**chp, Chemotaxis inhibitory protein in Staphylococcus aureus**

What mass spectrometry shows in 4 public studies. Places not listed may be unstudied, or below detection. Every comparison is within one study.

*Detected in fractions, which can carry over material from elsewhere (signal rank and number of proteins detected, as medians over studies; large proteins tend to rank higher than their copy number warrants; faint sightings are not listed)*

* cultured cells, culture medium | no. 59 of 590 (3 studies, 31 to 87)

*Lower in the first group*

* xdrA mutant vs wild type, mid-exponential phase (5 h) [secreted proteins (TCA-precipitated culture supernatant) of Staphylococcus aureus USA300 LAC grown in TSB for 5 h]: 3.3x (n=3)
* xdrA mutant vs wild type, stationary phase (15 h) [secreted proteins (TCA-precipitated culture supernatant) of Staphylococcus aureus USA300 LAC grown in TSB for 15 h]: 2.3x (n=3)
* crizotinib (0.5x MIC, 1 h) vs untreated [S. aureus Newman cultured in TSB]: 3x (n=3)
* 16 h vs 3 h of growth [cells of Staphylococcus aureus USA300 LAC grown in TSB]: 2x (n=4)
* 16 h vs 3 h of growth [secreted proteins from Staphylococcus aureus USA300 LAC cultures grown in TSB]: 2.2x (n=4)